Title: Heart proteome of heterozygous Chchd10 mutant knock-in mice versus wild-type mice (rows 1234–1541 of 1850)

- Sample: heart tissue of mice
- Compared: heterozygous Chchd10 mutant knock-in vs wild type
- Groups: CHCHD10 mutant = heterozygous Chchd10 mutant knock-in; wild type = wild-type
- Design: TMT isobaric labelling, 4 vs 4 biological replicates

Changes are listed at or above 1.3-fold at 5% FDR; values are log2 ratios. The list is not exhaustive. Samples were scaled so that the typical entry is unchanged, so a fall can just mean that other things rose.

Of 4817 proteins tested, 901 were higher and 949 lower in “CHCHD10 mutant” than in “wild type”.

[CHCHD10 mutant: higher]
- Periodic tryptophan protein 1 homolog (Pwp1) [+0.5, 4/4 agree, q=0.001]
- Importin-5 (Ipo5) [+0.5, 4/4 agree, q=0.001]
- StAR-related lipid transfer protein 5 (Stard5) [+0.5, 4/4 agree, q=0.004]
- Membrane-associated progesterone receptor component 1 (Pgrmc1) [+0.5, 4/4 agree, q=0.001]
- Myosin, light chain 12A, regulatory, non-sarcomeric (Myl12a) [+0.5, 4/4 agree, q=0.002]
- Transmembrane emp24 domain-containing protein 4 (Tmed4) [+0.5, 4/4 agree, q=0.0006]
- COP9 signalosome complex subunit 8 (Cops8) [+0.5, 4/4 agree, q=0.0004]
- Maspardin (Spg21) [+0.5, 4/4 agree, q=0.0006]
- Cytochrome c oxidase subunit 6A1, mitochondrial (Cox6a1) [+0.5, 4/4 agree, q=0.0004]
- Geranylgeranyl transferase type-2 subunit beta (Rabggtb) [+0.5, 4/4 agree, q=0.002]
- E3 ubiquitin-protein ligase RNF185 (Rnf185) [+0.5, 4/4 agree, q=0.01]
- Serine/threonine-protein kinase 3 (Stk3) [+0.5, 4/4 agree, q=0.0004]
- Importin subunit beta-1 (Kpnb1) [+0.5, 4/4 agree, q=0.0005]
- Adenylosuccinate lyase (Adsl) [+0.5, 4/4 agree, q=0.0003]
- Tetranectin (Clec3b) [+0.5, 4/4 agree, q=0.0005]
- Myotonin-protein kinase (Dmpk) [+0.5, 4/4 agree, q=0.001]
- Small ribosomal subunit protein uS5 (Rps2) [+0.5, 4/4 agree, q=0.01]
- Alpha-2-macroglobulin receptor-associated protein (Lrpap1) [+0.5, 4/4 agree, q=0.001]
- Elongation factor 1-delta (Eef1d) [+0.5, 4/4 agree, q=0.003]
- Presequence protease, mitochondrial (Pitrm1) [+0.5, 4/4 agree, q=0.0004]
- Four and a half LIM domains protein 1 (Fhl1) [+0.5, 4/4 agree, q=0.02]
- T-complex protein 1 subunit zeta (Cct6a) [+0.5, 4/4 agree, q=0.0007]
- Sorting nexin-5 (Snx5) [+0.5, 4/4 agree, q=0.0001]
- Syntenin-1 (Sdcbp) [+0.5, 4/4 agree, q=0.0003]
- Vacuolar protein sorting-associated protein 26C (Vps26c) [+0.5, 4/4 agree, q=0.0006]
- Nuclear pore glycoprotein p62 (Nup62) [+0.5, 4/4 agree, q=0.0007]
- Serpin H1 (Serpinh1) [+0.5, 4/4 agree, q=0.001]
- Large ribosomal subunit protein eL15 (Rpl15) [+0.5, 4/4 agree, q=0.02]
- Arginine--tRNA ligase, cytoplasmic (Rars1) [+0.5, 4/4 agree, q=0.0009]
- Protein kinase C and casein kinase II substrate protein 3 (Pacsin3) [+0.5, 4/4 agree, q=0.0003]
- Large ribosomal subunit protein eL30 (Rpl30) [+0.5, 4/4 agree, q=0.0007]
- 26S proteasome non-ATPase regulatory subunit 4 (Psmd4) [+0.5, 4/4 agree, q=0.0004]
- Disintegrin and metalloproteinase domain-containing protein 17 (Adam17) [+0.5, 4/4 agree, q=0.0007]
- Basement membrane-specific heparan sulfate proteoglycan core protein (Hspg2) [+0.5, 4/4 agree, q=0.001]
- Coatomer subunit zeta-1 (Copz1) [+0.5, 4/4 agree, q=0.0008]
- Protein PRRC1 (Prrc1) [+0.5, 4/4 agree, q=0.0002]
- Glutamate-rich WD repeat-containing protein 1 (Grwd1) [+0.5, 4/4 agree, q=0.0004]
- Formin-binding protein 1 (Fnbp1) [+0.5, 4/4 agree, q=0.0004]
- Sarcosine dehydrogenase, mitochondrial (Sardh) [+0.5, 4/4 agree, q=0.0006]
- CD9 antigen (Cd9) [+0.5, 4/4 agree, q=0.001]
- Retinol-binding protein 1 (Rbp1) [+0.5, 4/4 agree, q=0.006]
- AH receptor-interacting protein (Aip) [+0.5, 4/4 agree, q=0.0004]
- Serum paraoxonase/lactonase 3 (Pon3) [+0.5, 4/4 agree, q=0.003]
- Inactive phospholipase C-like protein 1 (Plcl1) [+0.5, 4/4 agree, q=0.008]
- Protein arginine N-methyltransferase 5 (Prmt5) [+0.5, 4/4 agree, q=0.0007]
- Serine/threonine-protein phosphatase 2A catalytic subunit beta isoform (Ppp2cb) [+0.5, 4/4 agree, q=0.003]
- Lymphatic vessel endothelial hyaluronic acid receptor 1 (Lyve1) [+0.5, 4/4 agree, q=0.01]
- Protein disulfide-isomerase A6 (Pdia6) [+0.5, 4/4 agree, q=0.002]
- Coronin-7 (Coro7) [+0.5, 4/4 agree, q=0.0005]
- Zinc finger protein ZPR1 (Zpr1) [+0.5, 4/4 agree, q=0.0008]
- Signal transducing adapter molecule 2 (Stam2) [+0.5, 4/4 agree, q=0.0003]
- Tropomyosin alpha-4 chain (Tpm4) [+0.5, 4/4 agree, q=0.004]
- Histone-binding protein RBBP7 (Rbbp7) [+0.5, 4/4 agree, q=0.0006]
- U1 small nuclear ribonucleoprotein 70 kDa (Snrnp70) [+0.5, 4/4 agree, q=0.001]
- Small ribosomal subunit protein eS1 (Rps3a) [+0.5, 4/4 agree, q=0.006]
- Prefoldin subunit 1 (Pfdn1) [+0.5, 4/4 agree, q=0.003]
- PDZ and LIM domain protein 1 (Pdlim1) [+0.5, 4/4 agree, q=0.007]
- Septin-2 (Septin2) [+0.5, 4/4 agree, q=0.001]
- Interferon-activable protein 211 (Ifi211) [+0.5, 4/4 agree, q=0.0005]
- WASH complex subunit 3 (Washc3) [+0.5, 4/4 agree, q=0.003]
- D-2-hydroxyglutarate dehydrogenase, mitochondrial (D2hgdh) [+0.5, 4/4 agree, q=0.0007]
- Thioredoxin domain-containing protein 9 (Txndc9) [+0.5, 4/4 agree, q=0.0003]
- Myosin regulatory light chain 12B (Myl12b) [+0.5, 4/4 agree, q=0.004]
- Large ribosomal subunit protein uL24 (Rpl26) [+0.5, 4/4 agree, q=0.03]
- Intercellular adhesion molecule 1 (Icam1) [+0.5, 4/4 agree, q=0.0004]
- Zinc transporter SLC39A7 (Slc39a7) [+0.5, 4/4 agree, q=0.04]
- Nidogen-2 (Nid2) [+0.5, 4/4 agree, q=0.002]
- Ena/VASP-like protein (Evl) [+0.5, 4/4 agree, q=0.001]
- Microtubule-associated protein 1S (Map1s) [+0.5, 4/4 agree, q=0.0003]
- 26S proteasome non-ATPase regulatory subunit 6 (Psmd6) [+0.5, 4/4 agree, q=0.002]
- Lysosome-associated membrane glycoprotein 2 (Lamp2) [+0.5, 4/4 agree, q=0.0002]
- Importin-4 (Ipo4) [+0.5, 4/4 agree, q=0.0008]
- Mitochondrial-processing peptidase subunit alpha (Pmpca) [+0.5, 4/4 agree, q=0.002]
- Annexin A4 (Anxa4) [+0.5, 4/4 agree, q=0.01]
- Proteasome subunit alpha type-5 (Psma5) [+0.5, 4/4 agree, q=0.002]
- Alpha-2-HS-glycoprotein (Ahsg) [+0.5, 4/4 agree, q=0.006]
- Proteasome subunit alpha type-4 (Psma4) [+0.5, 4/4 agree, q=0.002]
- NudC domain-containing protein 3 (Nudcd3) [+0.5, 4/4 agree, q=0.0004]
- Nucleoporin Nup37 (Nup37) [+0.5, 4/4 agree, q=0.003]
- Phospholipase A-2-activating protein (Plaa) [+0.5, 4/4 agree, q=0.002]
- THO complex subunit 3 (Thoc3) [+0.5, 4/4 agree, q=0.001]
- Large ribosomal subunit protein eL36 (Rpl36) [+0.5, 4/4 agree, q=0.007]
- Peptidyl-prolyl cis-trans isomerase FKBP3 (Fkbp3) [+0.5, 4/4 agree, q=0.002]
- GDH/6PGL endoplasmic bifunctional protein (H6pd) [+0.5, 4/4 agree, q=0.0003]
- Plasminogen receptor (KT) (Plgrkt) [+0.5, 4/4 agree, q=0.006]
- Caspase-8 (Casp8) [+0.5, 4/4 agree, q=0.0007]
- Tubulin-specific chaperone D (Tbcd) [+0.5, 4/4 agree, q=0.01]
- Proteasome assembly chaperone 1 (Psmg1) [+0.5, 4/4 agree, q=0.0009]
- H/ACA ribonucleoprotein complex subunit DKC1 (Dkc1) [+0.5, 4/4 agree, q=0.002]
- Endoglin (Eng) [+0.5, 4/4 agree, q=0.002]
- N-alpha-acetyltransferase 50 (Naa50) [+0.5, 4/4 agree, q=0.0002]
- CCA tRNA nucleotidyltransferase 1, mitochondrial (Trnt1) [+0.5, 4/4 agree, q=0.008]
- DnaJ homolog subfamily B member 1 (Dnajb1) [+0.5, 4/4 agree, q=0.0002]
- Eukaryotic translation initiation factor 3 subunit M (Eif3m) [+0.5, 4/4 agree, q=0.009]
- Dihydropyrimidinase-related protein 3 (Dpysl3) [+0.5, 4/4 agree, q=0.0003]
- Ribose-phosphate pyrophosphokinase 2 (Prps2) [+0.5, 4/4 agree, q=0.02]
- Nuclear pore complex protein Nup54 (Nup54) [+0.5, 4/4 agree, q=0.003]
- Neudesin (Nenf) [+0.5, 4/4 agree, q=0.003]
- Beta-galactosidase (Glb1) [+0.5, 4/4 agree, q=0.001]
- Rab GTPase-binding effector protein 2 (Rabep2) [+0.5, 4/4 agree, q=0.0005]
- Inhibitor of nuclear factor kappa-B kinase-interacting protein (Ikbip) [+0.5, 4/4 agree, q=0.0005]
- Large ribosomal subunit protein eL19 (Rpl19) [+0.5, 4/4 agree, q=0.04]
- Small ribosomal subunit protein eS8 (Rps8) [+0.5, 4/4 agree, q=0.03]
- Protein canopy homolog 4 (Cnpy4) [+0.5, 4/4 agree, q=0.0004]
- Inorganic pyrophosphatase (Ppa1) [+0.5, 4/4 agree, q=0.003]
- Glutathione hydrolase 5 proenzyme (Ggt5) [+0.5, 4/4 agree, q=0.002]
- Stress-70 protein, mitochondrial (Hspa9) [+0.5, 4/4 agree, q=0.004]
- Nuclear migration protein nudC (Nudc) [+0.5, 4/4 agree, q=0.001]
- NHP2-like protein 1 (Snu13) [+0.5, 4/4 agree, q=0.002]
- Small ribosomal subunit protein uS11 (Rps14) [+0.5, 4/4 agree, q=0.0009]
- Eukaryotic translation initiation factor 3 subunit E (Eif3e) [+0.5, 4/4 agree, q=0.003]
- Interleukin enhancer-binding factor 2 (Ilf2) [+0.5, 4/4 agree, q=0.008]
- BRISC and BRCA1-A complex member 1 (Babam1) [+0.5, 4/4 agree, q=0.0005]
- Polyadenylate-binding protein 1 (Pabpc1) [+0.5, 4/4 agree, q=0.002]
- Fructose-bisphosphate aldolase A (Aldoa) [+0.5, 4/4 agree, q=0.01]
- Insulin-degrading enzyme (Ide) [+0.5, 4/4 agree, q=0.0005]
- Proteasome subunit alpha type-7 (Psma7) [+0.5, 4/4 agree, q=0.0008]
- Gamma-adducin (Add3) [+0.5, 4/4 agree, q=0.0002]
- Protein SEC13 homolog (Sec13) [+0.5, 4/4 agree, q=0.003]
- Large ribosomal subunit protein eL8 (Rpl7a) [+0.5, 4/4 agree, q=0.03]
- Inactive C-alpha-formylglycine-generating enzyme 2 (Sumf2) [+0.5, 4/4 agree, q=0.003]
- Endophilin-A2 (Sh3gl1) [+0.5, 4/4 agree, q=0.0002]
- Heat shock 70 kDa protein 4 (Hspa4) [+0.5, 4/4 agree, q=0.0008]
- Prolyl 4-hydroxylase subunit alpha-2 (P4ha2) [+0.5, 4/4 agree, q=0.001]
- Calreticulin (Calr) [+0.5, 4/4 agree, q=0.002]
- Lys-63-specific deubiquitinase BRCC36 (Brcc3) [+0.5, 4/4 agree, q=0.002]
- 14-3-3 protein gamma (Ywhag) [+0.5, 4/4 agree, q=0.002]
- PDZ domain-containing protein GIPC1 (Gipc1) [+0.5, 4/4 agree, q=0.0005]
- Prefoldin subunit 6 (Pfdn6) [+0.4, 4/4 agree, q=0.001]
- Thymocyte nuclear protein 1 (Thyn1) [+0.4, 4/4 agree, q=0.0005]
- Microfibrillar-associated protein 5 (Mfap5) [+0.4, 4/4 agree, q=0.006]
- Small ribosomal subunit protein eS24 (Rps24) [+0.4, 4/4 agree, q=0.02]
- Dolichyl-diphosphooligosaccharide--protein glycosyltransferase subunit 1 (Rpn1) [+0.4, 4/4 agree, q=0.006]
- Signal transducing adapter molecule 1 (Stam) [+0.4, 4/4 agree, q=0.001]
- ATP-dependent 6-phosphofructokinase, liver type (Pfkl) [+0.4, 4/4 agree, q=0.0006]
- Charged multivesicular body protein 1B1 (Chmp1b1/Chmp1b2) [+0.4, 4/4 agree, q=0.0003]
- Leucine-rich repeat-containing protein 2 (Lrrc2) [+0.4, 4/4 agree, q=0.03]
- RNA-binding protein 8A (Rbm8a) [+0.4, 4/4 agree, q=0.003]
- Synaptic vesicle membrane protein VAT-1 homolog (Vat1) [+0.4, 4/4 agree, q=0.0005]
- Charged multivesicular body protein 2a (Chmp2a) [+0.4, 4/4 agree, q=0.0007]
- RILP-like protein 1 (Rilpl1) [+0.4, 4/4 agree, q=0.001]
- Methylosome protein WDR77 (Wdr77) [+0.4, 4/4 agree, q=0.001]
- DCN1-like protein 1 (Dcun1d1) [+0.4, 4/4 agree, q=0.005]
- Peroxiredoxin-6 (Prdx6) [+0.4, 4/4 agree, q=0.005]
- ADP-ribosylation factor GTPase-activating protein 3 (Arfgap3) [+0.4, 4/4 agree, q=0.003]
- Golgi phosphoprotein 3 (Golph3) [+0.4, 4/4 agree, q=0.0005]
- E3 ubiquitin-protein ligase UBR2 (Ubr2) [+0.4, 4/4 agree, q=0.002]
- Large ribosomal subunit protein eL29 (Rpl29) [+0.4, 4/4 agree, q=0.04]
- Major prion protein (Prnp) [+0.4, 4/4 agree, q=0.005]
- Proteasome subunit alpha type-6 (Psma6) [+0.4, 4/4 agree, q=0.004]
- Hepatoma-derived growth factor (Hdgf) [+0.4, 4/4 agree, q=0.0005]
- Biogenesis of lysosome-related organelles complex 1 subunit 1 (Bloc1s1) [+0.4, 4/4 agree, q=0.0009]
- COP9 signalosome complex subunit 3 (Cops3) [+0.4, 4/4 agree, q=0.001]
- Large ribosomal subunit protein uL4 (Rpl4) [+0.4, 4/4 agree, q=0.04]

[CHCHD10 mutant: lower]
- AP-3 complex subunit beta-2 (Ap3b2) [-0.6, 4/4 agree, q=0.03]
- 5'-AMP-activated protein kinase subunit beta-1 (Prkab1) [-0.6, 4/4 agree, q=0.0006]
- CapZ-interacting protein (Rcsd1) [-0.6, 4/4 agree, q=0.0002]
- Oxygen-dependent coproporphyrinogen-III oxidase, mitochondrial (Cpox) [-0.6, 4/4 agree, q=0.0004]
- Hydroxyacid-oxoacid transhydrogenase, mitochondrial (Adhfe1) [-0.6, 4/4 agree, q=0.0002]
- Endoplasmic reticulum junction formation protein lunapark (Lnpk) [-0.6, 4/4 agree, q=0.04]
- 1-acyl-sn-glycerol-3-phosphate acyltransferase alpha (Agpat1) [-0.5, 4/4 agree, q=0.003]
- Mitochondrial tRNA-specific 2-thiouridylase 1 (Trmu) [-0.5, 4/4 agree, q=0.0003]
- Catenin alpha-2 (Ctnna2) [-0.5, 4/4 agree, q=0.02]
- Sphingomyelin phosphodiesterase 2 (Smpd2) [-0.5, 4/4 agree, q=0.02]
- NAD-dependent protein deacylase sirtuin-5, mitochondrial (Sirt5) [-0.5, 4/4 agree, q=0.0004]
- Nucleoside diphosphate-linked moiety X motif 6 (Nudt6) [-0.5, 4/4 agree, q=4e-05]
- Phospholipid-transporting ATPase IA (Atp8a1) [-0.5, 4/4 agree, q=0.0002]
- Myoglobin (Mb) [-0.5, 4/4 agree, q=0.04]
- Nectin-2 (Nectin2) [-0.5, 4/4 agree, q=0.01]
- Spectrin beta chain (Sptbn2) [-0.5, 4/4 agree, q=0.004]
- Diphosphoinositol polyphosphate phosphohydrolase 2 (Nudt4) [-0.5, 4/4 agree, q=0.0006]
- Spectrin beta chain (Sptb) [-0.5, 4/4 agree, q=0.007]
- Myotubularin (Mtm1) [-0.5, 4/4 agree, q=0.0006]
- SWI/SNF-related matrix-associated actin-dependent regulator of chromatin subfamily A member 4 (Smarca4) [-0.5, 4/4 agree, q=0.0004]
- Large neutral amino acids transporter small subunit 3 (Slc43a1) [-0.5, 4/4 agree, q=0.02]
- Apolipoprotein C-II (Apoc2) [-0.5, 4/4 agree, q=0.003]
- Adenylate kinase 2, mitochondrial (Ak2) [-0.5, 4/4 agree, q=0.0002]
- Solute carrier family 35 member F6 (Slc35f6) [-0.5, 4/4 agree, q=0.04]
- Serum paraoxonase/arylesterase 1 (Pon1) [-0.5, 4/4 agree, q=0.002]
- Myeloid leukemia factor 1 (Mlf1) [-0.5, 4/4 agree, q=0.0001]
- Small ribosomal subunit protein bS16m (Mrps16) [-0.5, 4/4 agree, q=0.0003]
- Peptidyl-prolyl cis-trans isomerase F, mitochondrial (Ppif) [-0.5, 4/4 agree, q=0.004]
- Alpha-protein kinase 2 (Alpk2) [-0.5, 4/4 agree, q=0.02]
- MAP7 domain-containing protein 1 (Map7d1) [-0.5, 4/4 agree, q=0.002]
- Large ribosomal subunit protein mL37 (Mrpl37) [-0.5, 4/4 agree, q=0.0008]
- (3R)-3-hydroxyacyl-CoA dehydrogenase (Hsd17b8) [-0.5, 4/4 agree, q=0.0003]
- 17S U2 SnRNP complex component HTATSF1 (Htatsf1) [-0.5, 4/4 agree, q=0.001]
- RNA-binding protein 20 (Rbm20) [-0.5, 4/4 agree, q=0.001]
- cAMP-dependent protein kinase type II-alpha regulatory subunit (Prkar2a) [-0.5, 4/4 agree, q=0.0001]
- Integrin beta-3 (Itgb3) [-0.5, 4/4 agree, q=0.002]
- Ankyrin-1 (Ank1) [-0.5, 4/4 agree, q=0.009]
- Nitric oxide synthase 3 (Nos3) [-0.5, 4/4 agree, q=0.0003]
- Unconventional myosin-Ib (Myo1b) [-0.5, 4/4 agree, q=0.0007]
- Ras-related protein Rab-18 (Rab18) [-0.5, 4/4 agree, q=0.003]
- WD repeat-containing protein 44 (Wdr44) [-0.5, 4/4 agree, q=0.0003]
- cAMP-dependent protein kinase catalytic subunit alpha (Prkaca) [-0.5, 4/4 agree, q=0.001]
- Vesicle-associated membrane protein 5 (Vamp5) [-0.5, 4/4 agree, q=0.003]
- SH3 domain-binding glutamic acid-rich protein (Sh3bgr) [-0.5, 4/4 agree, q=0.002]
- Nuclear receptor-binding protein (Nrbp1) [-0.5, 4/4 agree, q=0.0003]
- Caveolae-associated protein 3 (Cavin3) [-0.5, 4/4 agree, q=0.0005]
- Caveolae-associated protein 4 (Cavin4) [-0.5, 4/4 agree, q=0.0006]
- Hepatic and glial cell adhesion molecule (Hepacam) [-0.5, 4/4 agree, q=0.006]
- Serine/threonine-protein phosphatase 6 regulatory subunit 2 (Ppp6r2) [-0.5, 4/4 agree, q=0.001]
- 5'-nucleotidase domain-containing protein 3 (Nt5dc3) [-0.5, 4/4 agree, q=0.0002]
- Dip2c protein (Dip2c) [-0.5, 4/4 agree, q=8e-05]
- L-threonine aldolase (Tha1) [-0.5, 4/4 agree, q=0.002]
- Large ribosomal subunit protein uL22m (Mrpl22) [-0.5, 4/4 agree, q=0.006]
- Core-binding factor subunit beta (Cbfb) [-0.5, 4/4 agree, q=0.003]
- ATP-dependent 6-phosphofructokinase, muscle type (Pfkm) [-0.5, 4/4 agree, q=0.0004]
- Hydroxysteroid dehydrogenase-like protein 2 (Hsdl2) [-0.5, 4/4 agree, q=0.0002]
- Enhancer of mRNA-decapping protein 4 (Edc4) [-0.5, 4/4 agree, q=0.0007]
- General transcription factor 3C polypeptide 4 (Gtf3c4) [-0.5, 4/4 agree, q=0.003]
- Neural cell adhesion molecule L1 (L1cam) [-0.5, 4/4 agree, q=0.0002]
- NAD-dependent protein deacetylase sirtuin-3 (Sirt3) [-0.5, 4/4 agree, q=0.0002]
- Protein 4.2 (Epb42) [-0.5, 4/4 agree, q=0.03]
- Large ribosomal subunit protein uL23m (Mrpl23) [-0.5, 4/4 agree, q=0.0002]
- Retinoic acid receptor RXR-alpha (Rxra/Rxrg/Rxrb) [-0.5, 4/4 agree, q=0.006]
- GTP-binding protein 8 (Gtpbp8) [-0.5, 4/4 agree, q=0.02]
- SWI/SNF-related matrix-associated actin-dependent regulator of chromatin subfamily D member 2 (Smarcd2/Smarcd3/Smarcd1) [-0.5, 4/4 agree, q=0.04]
- Ankyrin repeat and SAM domain-containing protein 1A (Anks1a) [-0.5, 4/4 agree, q=8e-05]
- Alpha-actinin-2 (Actn2) [-0.5, 4/4 agree, q=0.0009]
- Platelet glycoprotein Ib beta chain (Gp1bb) [-0.5, 4/4 agree, q=0.02]
- von Willebrand factor A domain-containing protein 8 (Vwa8) [-0.5, 4/4 agree, q=0.001]
- Calcineurin B homologous protein 3 (Tesc) [-0.5, 4/4 agree, q=0.0001]
- GTP-binding protein (Ifi47) [-0.5, 4/4 agree, q=0.0003]
- Oxysterol-binding protein-related protein 1 (Osbpl1a) [-0.5, 4/4 agree, q=0.0004]
- Serine/threonine-protein phosphatase 4 regulatory subunit 1 (Ppp4r1) [-0.5, 4/4 agree, q=0.002]
- C-Jun-amino-terminal kinase-interacting protein 3 (Mapk8ip3) [-0.5, 4/4 agree, q=0.0009]
- DnaJ homolog subfamily C member 30, mitochondrial (Dnajc30) [-0.5, 4/4 agree, q=0.008]
- Large ribosomal subunit protein mL45 (Mrpl45) [-0.5, 4/4 agree, q=0.0001]
- Lymphocyte antigen 6C1 (Ly6c1/Ly6c2) [-0.5, 4/4 agree, q=0.003]
- Complex I intermediate-associated protein 30, mitochondrial (Ndufaf1) [-0.5, 4/4 agree, q=0.0001]
- Dehydrogenase/reductase SDR family member 7B (Dhrs7b) [-0.5, 4/4 agree, q=0.006]
- Leucine-rich PPR motif-containing protein, mitochondrial (Lrpprc) [-0.5, 4/4 agree, q=0.0007]
- Cytochrome c oxidase assembly factor 3 homolog, mitochondrial (Coa3) [-0.5, 4/4 agree, q=0.003]
- Ganglioside-induced differentiation-associated protein 1-like 1 (Gdap1l1) [-0.5, 4/4 agree, q=0.0005]
- Dihydropyrimidinase-related protein 4 (Dpysl4) [-0.5, 4/4 agree, q=0.0002]
- Bombesin receptor-activated protein C6orf89 homolog (Q99KU6) [-0.5, 4/4 agree, q=0.0009]
- 2-oxoglutarate dehydrogenase complex component E1 (Ogdh) [-0.5, 4/4 agree, q=0.0007]
- KN motif and ankyrin repeat domain-containing protein 3 (Kank3) [-0.5, 4/4 agree, q=0.0002]
- Tubulin alpha-4A chain (Tuba4a) [-0.5, 4/4 agree, q=0.007]
- Vesicle transport protein SEC20 (Bnip1) [-0.5, 4/4 agree, q=0.02]
- Vam6/Vps39-like protein (Vps39) [-0.5, 4/4 agree, q=0.001]
- Mannose-binding protein C (Mbl2) [-0.5, 4/4 agree, q=0.007]
- Male-enhanced antigen 1 (Mea1) [-0.5, 4/4 agree, q=0.01]
- Translational activator of cytochrome c oxidase 1 (Taco1) [-0.5, 4/4 agree, q=0.001]
- Leucine-rich repeat-containing protein 1 (Lrrc1) [-0.5, 4/4 agree, q=0.002]
- Outer mitochondrial transmembrane helix translocase (Atad1) [-0.5, 4/4 agree, q=0.03]
- Caskin-1 (Caskin1) [-0.5, 4/4 agree, q=0.02]
- Ras-related protein Rab-3A (Rab3a) [-0.5, 4/4 agree, q=0.0004]
- Inositol monophosphatase 2 (Impa2) [-0.5, 4/4 agree, q=0.0006]
- Probable cysteine--tRNA ligase, mitochondrial (Cars2) [-0.5, 4/4 agree, q=0.0003]
- Bromodomain-containing protein 4 (Brd4) [-0.5, 4/4 agree, q=0.003]
- Alpha-sarcoglycan (Sgca) [-0.5, 4/4 agree, q=0.003]
- Serine/threonine-protein kinase WNK1 (Wnk1) [-0.5, 4/4 agree, q=0.0004]
- Aspartate aminotransferase, mitochondrial (Got2) [-0.5, 4/4 agree, q=0.03]
- Protein EFR3 homolog A (Efr3a) [-0.5, 4/4 agree, q=0.0005]
- Protein NipSnap homolog 1 (Nipsnap1) [-0.5, 4/4 agree, q=0.01]
- High mobility group nucleosome-binding domain-containing protein 5 (Hmgn5) [-0.5, 4/4 agree, q=0.002]
- Mitochondrial inner membrane protease ATP23 homolog (Atp23) [-0.5, 4/4 agree, q=0.0006]
- Mitogen-activated protein kinase 14 (Mapk14) [-0.5, 4/4 agree, q=0.0006]
- Ral GTPase-activating protein subunit beta (Ralgapb) [-0.5, 4/4 agree, q=0.001]
- Small ribosomal subunit protein uS2m (Mrps2) [-0.5, 4/4 agree, q=0.0006]
- FAST kinase domain-containing protein 2, mitochondrial (Fastkd2) [-0.5, 4/4 agree, q=0.0005]
- Enoyl-CoA hydratase domain-containing protein 2, mitochondrial (Echdc2) [-0.5, 4/4 agree, q=0.002]
- Four and a half LIM domains protein 3 (Fhl3) [-0.5, 4/4 agree, q=0.03]
- Oxysterol-binding protein-related protein 6 (Osbpl6) [-0.5, 4/4 agree, q=0.002]
- Lysophosphatidic acid phosphatase type 6 (Acp6) [-0.5, 4/4 agree, q=0.0002]
- Syntaxin-8 (Stx8) [-0.5, 4/4 agree, q=0.04]
- Inositol hexakisphosphate and diphosphoinositol-pentakisphosphate kinase 2 (Ppip5k2) [-0.5, 4/4 agree, q=0.0006]
- Serine/threonine-protein phosphatase 2A 56 kDa regulatory subunit gamma isoform (Ppp2r5c) [-0.5, 4/4 agree, q=0.002]
- Ankyrin repeat and SOCS box protein 2 (Asb2) [-0.5, 4/4 agree, q=0.02]
- cAMP-dependent protein kinase inhibitor alpha (Pkia) [-0.5, 4/4 agree, q=0.001]
- NAD-dependent protein lipoamidase sirtuin-4, mitochondrial (Sirt4) [-0.5, 4/4 agree, q=0.002]
- Gamma-enolase (Eno2) [-0.5, 4/4 agree, q=0.002]
- Ras association (RalGDS/AF-6) and pleckstrin homology domains 1 (Raph1) [-0.5, 4/4 agree, q=0.0001]
- Basigin (Bsg) [-0.5, 4/4 agree, q=0.008]
- Leucine-rich repeat-containing protein 39 (Lrrc39) [-0.5, 4/4 agree, q=0.0006]
- Myocardial zonula adherens protein (Myzap) [-0.5, 4/4 agree, q=0.02]
- Nondiscriminating glutamyl-tRNA synthetase EARS2, mitochondrial (Ears2) [-0.5, 4/4 agree, q=0.001]
- Serine/threonine-protein phosphatase 2B catalytic subunit gamma isoform (Ppp3cc) [-0.5, 4/4 agree, q=0.001]
- GPI-linked NAD(P)(+)--arginine ADP-ribosyltransferase 1 (Art1) [-0.5, 4/4 agree, q=0.007]
- Oxysterol-binding protein 1 (Osbp) [-0.5, 4/4 agree, q=0.02]
- [Pyruvate dehydrogenase (acetyl-transferring)] kinase isozyme 1, mitochondrial (Pdk1) [-0.5, 4/4 agree, q=0.0007]
- 2',3'-cyclic-nucleotide 3'-phosphodiesterase (Cnp) [-0.5, 4/4 agree, q=0.001]
- Vitamin K epoxide reductase complex subunit 1-like protein 1 (Vkorc1l1) [-0.5, 4/4 agree, q=0.007]
- Complement component 1 Q subcomponent-binding protein, mitochondrial (C1qbp) [-0.5, 4/4 agree, q=0.002]
- Large ribosomal subunit protein uL18m (Mrpl18) [-0.5, 4/4 agree, q=0.0005]
- Beta-soluble NSF attachment protein (Napb) [-0.5, 4/4 agree, q=0.007]
- Small ribosomal subunit protein bS21m (Mrps21) [-0.5, 4/4 agree, q=0.001]
- Auxilin (Dnajc6) [-0.5, 4/4 agree, q=0.002]
- Sister chromatid cohesion protein PDS5 homolog B (Pds5b) [-0.5, 4/4 agree, q=0.001]
- PHD finger protein 24 (Phf24) [-0.5, 4/4 agree, q=0.0007]
- Myozenin-2 (Myoz2) [-0.5, 4/4 agree, q=0.001]
- Receptor-type tyrosine-protein phosphatase zeta (Ptprz1) [-0.5, 4/4 agree, q=0.0003]
- Tubulin beta-1 chain (Tubb1) [-0.5, 4/4 agree, q=0.0007]
- Charged multivesicular body protein 6 (Chmp6) [-0.5, 4/4 agree, q=0.008]
- Vacuolar fusion protein MON1 homolog A (Mon1a) [-0.5, 4/4 agree, q=0.005]
- Type I inositol 3,4-bisphosphate 4-phosphatase (Inpp4a) [-0.5, 4/4 agree, q=0.02]
- Large ribosomal subunit protein bL28m (Mrpl28) [-0.5, 4/4 agree, q=0.005]
- ATP-binding cassette sub-family B member 6 (Abcb6) [-0.5, 4/4 agree, q=0.003]
- Apolipoprotein C-III (Apoc3) [-0.5, 4/4 agree, q=0.0003]
- Prostamide/prostaglandin F synthase (Prxl2b) [-0.5, 4/4 agree, q=0.0005]
- Adenine nucleotide translocase lysine N-methyltransferase (Antkmt) [-0.5, 4/4 agree, q=0.02]
- Ubiquitin carboxyl-terminal hydrolase 28 (Usp28) [-0.5, 4/4 agree, q=0.001]
- Endophilin-A1 (Sh3gl2) [-0.5, 4/4 agree, q=0.0003]
- DnaJ homolog subfamily C member 1 (Dnajc1) [-0.5, 4/4 agree, q=0.001]
- Superoxide dismutase [Mn], mitochondrial (Sod2) [-0.5, 4/4 agree, q=0.02]